# Flavobacterium johnsoniae Fjoh_2709 (DNA mismatch repair protein MutS domain protein)

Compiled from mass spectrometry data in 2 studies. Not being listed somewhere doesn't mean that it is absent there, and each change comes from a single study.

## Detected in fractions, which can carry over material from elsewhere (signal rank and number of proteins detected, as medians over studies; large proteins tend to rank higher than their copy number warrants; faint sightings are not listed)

- cultured cells, membranes; no. 300 of 1800 (1 study)
- cultured cells, outer membrane; no. 380 of 1800 (1 study)
- cultured cells, soluble fraction; no. 690 of 2400 (1 study)